## Proteome of whole Hypsibius exemplaris tardigrades 18 h after 500 Gy gamma irradiation versus untreated animals

Adult Hypsibius exemplaris tardigrades were exposed to 500 Gy of gamma radiation. That dose is roughly a hundred times what would kill a human, but these animals survive it. They were then left to recover for 18 hours before whole-animal protein extraction. Untreated animals were kept on the bench alongside them and extracted at the same time. Ionizing radiation causes DNA strand breaks, and tardigrades are thought to tolerate it partly by strongly inducing DNA repair genes.

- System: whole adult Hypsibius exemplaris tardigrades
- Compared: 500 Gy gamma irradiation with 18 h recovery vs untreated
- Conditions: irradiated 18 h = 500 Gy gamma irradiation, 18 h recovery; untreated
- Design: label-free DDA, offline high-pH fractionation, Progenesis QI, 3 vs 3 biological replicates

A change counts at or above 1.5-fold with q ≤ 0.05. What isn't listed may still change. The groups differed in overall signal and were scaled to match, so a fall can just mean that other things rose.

Of 2704 proteins tested, 64 were higher and 77 lower in “irradiated 18 h” than in “untreated”.

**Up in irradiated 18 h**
- BV898_12239 – Periodic tryptophan protein 1-like protein  51-fold, 3/3 agree
- BV898_13721 – Putative Uridine diphosphate glucose pyrophosphatase  49-fold, 3/3 agree
- BV898_00335 – I-set domain-containing protein  49-fold, 3/3 agree
- BV898_03948 – Dolichyl-diphosphooligosaccharide--protein glycosyltransferase subunit KCP2  25-fold, 3/3 agree
- BV898_09667 – UPF0390 protein  16-fold, 3/3 agree
- BV898_12646 – Charged multivesicular body protein 1b  15-fold, 3/3 agree
- BV898_02988 – U3 small nucleolar RNA-associated protein 6-like protein  9.7-fold, 3/3 agree
- BV898_07424 – HMG box domain-containing protein  8.2-fold, 3/3 agree
- BV898_09182 – Nucleolar protein 16  7.7-fold, 3/3 agree
- BV898_01615 – Histone H2B  5.2-fold, 3/3 agree
- BV898_03477 – HMG box domain-containing protein  5.2-fold, 3/3 agree
- BV898_03543 – Macrophage colony-stimulating factor 1 receptor 2  5.1-fold, 3/3 agree
- BV898_00998 – Protein unc-119-like protein B  4.8-fold, 3/3 agree
- BV898_12427 – HAUS augmin-like complex subunit 6  4.8-fold, 3/3 agree
- BV898_11944 – Nuclear migration protein nudC  4.6-fold, 3/3 agree
- BV898_01050 – Pre-mRNA-splicing factor SPF27  4.4-fold, 3/3 agree
- BV898_04845 – Tetratricopeptide repeat protein 39B  4.2-fold, 3/3 agree
- BV898_07590 – Poly [ADP-ribose] polymerase  4.2-fold, 3/3 agree
- BV898_04269 – Lissencephaly-1 homolog  3.8-fold, 3/3 agree
- BV898_11961 – Procollagen-lysine 5-dioxygenase  3.6-fold, 3/3 agree
- BV898_02256 – alpha-1,2-Mannosidase  3.3-fold, 3/3 agree
- BV898_09640 – Small nuclear ribonucleoprotein-associated protein  3.2-fold, 3/3 agree
- BV898_14295 – DUF1761-domain-containing protein  3-fold, 3/3 agree
- BV898_09753 – Late embryogenesis abundant protein D-29-like  2.9-fold, 3/3 agree
- BV898_09570 – Beta-hexosaminidase  2.9-fold, 3/3 agree
- BV898_12405 – Carbonic anhydrase  2.9-fold, 3/3 agree
- BV898_09382 – Cathepsin L1  2.8-fold, 3/3 agree
- BV898_13627 – AP complex subunit sigma  2.7-fold, 3/3 agree
- BV898_07018 – ShKT domain-containing protein  2.7-fold, 3/3 agree
- BV898_13899 – Calbindin-32  2.6-fold, 3/3 agree
- BV898_05111 – LIM zinc-binding domain-containing protein  2.5-fold, 3/3 agree
- BV898_06167 – Late embryogenesis abundant protein D-34-like  2.5-fold, 3/3 agree
- BV898_11353 – Protein NipSnap  2.4-fold, 3/3 agree
- BV898_06185 – Lipase_3 domain-containing protein  2.4-fold, 3/3 agree
- BV898_12561 – UPAR/Ly6 domain-containing protein  2.4-fold, 3/3 agree
- BV898_03599 – Prothymosin alpha  2.4-fold, 3/3 agree
- BV898_06233 – Putative Calexcitin-1  2.4-fold, 3/3 agree
- BV898_01218 – CAP domain-containing protein  2.4-fold, 3/3 agree
- BV898_12267 – Palmitoyl-protein hydrolase  2.3-fold, 3/3 agree
- BV898_03955 – Putative Cytochrome b5  2.3-fold, 3/3 agree
- BV898_14774  2.2-fold, 3/3 agree
- BV898_08002 – Heterogeneous nuclear ribonucleoprotein A1, A2/B1-like protein  2.2-fold, 3/3 agree
- BV898_08786 – Cathepsin L  2.2-fold, 3/3 agree
- BV898_02344 – Serine/arginine-rich splicing factor 2  2.2-fold, 3/3 agree
- BV898_00839 – VWFC domain-containing protein  2.1-fold, 3/3 agree
- BV898_03721 – Uncharacterized protein  2-fold, 3/3 agree
- BV898_06603 – HIV Tat-specific factor 1  2-fold, 3/3 agree
- BV898_06842 – Neurofilament heavy polypeptide  1.8-fold, 3/3 agree
- BV898_01301 – Transcriptional regulator icp22  1.8-fold, 3/3 agree
- BV898_04399 – Tumor protein D54  1.8-fold, 3/3 agree
- BV898_11123 – 40S ribosomal protein S21  1.8-fold, 3/3 agree
- BV898_12462 – Replication factor C subunit 3  1.8-fold, 3/3 agree
- BV898_05284 – Protein CDV3 homolog  1.7-fold, 3/3 agree
- BV898_01000 – Oxysterol-binding protein 1  1.7-fold, 3/3 agree
- BV898_13930 – S-adenosylmethionine synthase  1.7-fold, 3/3 agree
- BV898_00070 – Signal peptidase complex catalytic subunit SEC11  1.6-fold, 3/3 agree
- BV898_10291 – Putative Cofilin/actin-depolymerizing factor-like protein  1.6-fold, 3/3 agree
- BV898_14184 – Glutamine synthetase  1.6-fold, 3/3 agree
- BV898_00037 – Titin  1.6-fold, 3/3 agree
- BV898_10873 – WH2 domain-containing protein  1.6-fold, 3/3 agree
- BV898_10871 – Tropomyosin  1.6-fold, 3/3 agree
- BV898_10720 – Elongation factor 1-gamma  1.6-fold, 3/3 agree
- BV898_06593 – Thioredoxin domain-containing protein  1.5-fold, 3/3 agree
- BV898_11902 – Cathepsin B  1.5-fold, 3/3 agree

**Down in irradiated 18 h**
- BV898_04778 – Phosphodiesterase  10-fold, 3/3 agree
- BV898_04480 – Clathrin interactor 1  9.7-fold, 3/3 agree
- BV898_09222 – G_PROTEIN_RECEP_F1_2 domain-containing protein  8-fold, 3/3 agree
- BV898_00441 – Histone deacetylase 6  7.9-fold, 3/3 agree
- BV898_05062 – Methenyltetrahydrofolate cyclohydrolase  7.6-fold, 3/3 agree
- BV898_11612 – Late embryogenesis abundant protein D-29  7.5-fold, 3/3 agree
- BV898_09945 – Calcium-activated potassium channel subunit alpha-1  7-fold, 3/3 agree
- BV898_14011 – Ig-like domain-containing protein  6.9-fold, 3/3 agree
- BV898_00737 – Tetraspanin  6.6-fold, 3/3 agree
- BV898_13081 – Putative DBH-like monooxygenase protein 1  5.2-fold, 3/3 agree
- BV898_13532 – Putative Transcription-associated protein 1  4.6-fold, 3/3 agree
- BV898_01716 – Putative Signal recognition particle 19 kDa protein  4.3-fold, 3/3 agree
- BV898_06339 – Vacuolar protein sorting-associated protein 26B  4.2-fold, 3/3 agree
- BV898_06170 – ATP-dependent RNA helicase DDX1  3.9-fold, 3/3 agree
- BV898_01678 – Flavin-containing monooxygenase  3.7-fold, 3/3 agree
- BV898_03754 – Protein VPRBP  3.7-fold, 3/3 agree
- BV898_10040 – UDP-glucuronosyltransferase  3.7-fold, 3/3 agree
- BV898_12945 – Sulfatase-modifying factor 1  3.5-fold, 3/3 agree
- BV898_02597 – Structural maintenance of chromosomes protein  3.4-fold, 3/3 agree
- BV898_12902 – Putative tRNA (Guanine(26)-N(2))-dimethyltransferase  3.3-fold, 3/3 agree
- BV898_12230 – Putative Tryptophan 2,3-dioxygenase  3.2-fold, 3/3 agree
- BV898_09029 – AAI domain-containing protein  3.1-fold, 3/3 agree
- BV898_06605 – Non-POU domain-containing octamer-binding protein  3.1-fold, 3/3 agree
- BV898_03798 – Putative Survival of motor neuron-related-splicing factor 30  3-fold, 3/3 agree
- BV898_01707 – Tyrosine-protein phosphatase non-receptor type 1  3-fold, 3/3 agree
- BV898_13416 – Mitochondrial ATPase inhibitor  2.9-fold, 3/3 agree
- BV898_14009 – NADH dehydrogenase [ubiquinone] 1 alpha subcomplex subunit 12  2.8-fold, 3/3 agree
- BV898_09062 – Protein dumpy-20  2.7-fold, 3/3 agree
- BV898_03766 – eIF-2-alpha kinase activator GCN1  2.6-fold, 3/3 agree
- BV898_09767 – Calcium permeable stress-gated cation channel 1  2.6-fold, 3/3 agree
- BV898_09249 – Adenine phosphoribosyltransferase  2.5-fold, 3/3 agree
- BV898_10883 – Multidrug resistance-associated protein 1  2.5-fold, 3/3 agree
- BV898_07243 – Putative Histidine triad nucleotide-binding protein 2, mitochondrial  2.4-fold, 3/3 agree
- BV898_04132 – Dehydrogenase/reductase SDR family member 1  2.4-fold, 3/3 agree
- BV898_04182 – Myosin light chain kinase, smooth muscle  2.4-fold, 3/3 agree
- BV898_08744 – Dual specificity mitogen-activated protein kinase kinase 2  2.4-fold, 3/3 agree
- BV898_03001 – UV excision repair protein RAD23  2.3-fold, 3/3 agree
- BV898_13423 – Gamma-glutamyltranspeptidase 1  2.3-fold, 3/3 agree
- BV898_07128 – Adenylosuccinate lyase  2.3-fold, 3/3 agree
- BV898_13536 – Phosphoribosylformylglycinamidine synthase  2.3-fold, 3/3 agree
- BV898_13534 – Phosphoribosylformylglycinamidine synthase  2.3-fold, 3/3 agree
- BV898_10435 – SNW domain-containing protein 1  2.3-fold, 3/3 agree
- BV898_03789 – U2 snRNP-associated SURP motif-containing protein  2.3-fold, 3/3 agree
- BV898_01813 – Late endosomal/lysosomal adaptor and MAPK and MTOR activator 5  2.2-fold, 3/3 agree
- BV898_08633 – Tudor-knot domain-containing protein  2.2-fold, 3/3 agree
- BV898_01860 – Putative 26S proteasome non-ATPase regulatory subunit 3  2.2-fold, 3/3 agree
- BV898_00035 – Titin  2.2-fold, 3/3 agree
- BV898_09435 – Serine/threonine-protein kinase VRK1  2.2-fold, 3/3 agree
- BV898_09426 – Beta-soluble NSF attachment protein  2.1-fold, 3/3 agree
- BV898_09760 – RNA helicase  2.1-fold, 3/3 agree
- BV898_01259 – Transmembrane 9 superfamily member  2.1-fold, 3/3 agree
- BV898_11609 – Putative Fragile X mental retardation syndrome-related protein 1  2.1-fold, 3/3 agree
- BV898_02980 – Putative U6 snRNA-associated Sm-like protein LSm6  2.1-fold, 3/3 agree
- BV898_08120 – 60S ribosomal protein L38  2-fold, 3/3 agree
- BV898_13712 – U5 small nuclear ribonucleoprotein 200 kDa helicase  2-fold, 3/3 agree
- BV898_01087 – LIM domain-containing protein jub  1.9-fold, 3/3 agree
- BV898_13859 – Epoxide hydrolase 4  1.9-fold, 3/3 agree
- BV898_06828 – 10 kDa heat shock protein, mitochondrial  1.9-fold, 3/3 agree
- BV898_11668 – THO complex subunit 2  1.9-fold, 3/3 agree
- BV898_09627 – Zinc-type alcohol dehydrogenase-like protein C1198.01  1.9-fold, 3/3 agree
- BV898_07154 – Branched-chain-amino-acid transaminase  1.8-fold, 3/3 agree
- BV898_01246 – Protein transport protein Sec61 subunit alpha isoform B  1.8-fold, 3/3 agree
- BV898_02231 – Alpha-soluble NSF attachment protein  1.8-fold, 3/3 agree
- BV898_12463 – Putative Rho GDP-dissociation inhibitor 1  1.8-fold, 3/3 agree
- BV898_04772 – Zinc finger CCCH domain-containing protein 15  1.7-fold, 3/3 agree
- BV898_07226 – Calcium/calmodulin-dependent protein kinase type II alpha chain  1.7-fold, 3/3 agree
- BV898_03735 – Asparaginase domain-containing protein  1.7-fold, 3/3 agree
- BV898_08162 – Chitin-binding type-2 domain-containing protein  1.7-fold, 3/3 agree
- BV898_06903 – Putative Coiled-coil domain-containing protein  1.7-fold, 3/3 agree
- BV898_04959 – 40S ribosomal protein S9  1.7-fold, 3/3 agree
- BV898_06186 – Neutral alpha-glucosidase AB  1.7-fold, 3/3 agree
- BV898_14290 – CCR4-NOT transcription complex subunit 3  1.6-fold, 3/3 agree
- BV898_03318 – Vacuolar protein sorting-associated protein 13A  1.6-fold, 3/3 agree
- BV898_03981 – Ribosome maturation protein SBDS  1.6-fold, 3/3 agree
- BV898_10073 – Transgelin  1.6-fold, 3/3 agree
- BV898_02636 – Eukaryotic translation initiation factor 5B  1.5-fold, 3/3 agree
- BV898_05320 – Valine--tRNA ligase  1.5-fold, 3/3 agree

Poly(ADP-ribose) polymerase rises, which fits its role as an early sensor of DNA strand breaks. Chromatin proteins also rise, including histone H2B and two HMG-box proteins, along with several nucleolar ribosome-biogenesis factors (a PWP1-like protein, a UTP6-like protein and NOP16). The largest folds, up to about 50-fold, likely belong to proteins near the detection limit in untreated animals and should be read as large but imprecise.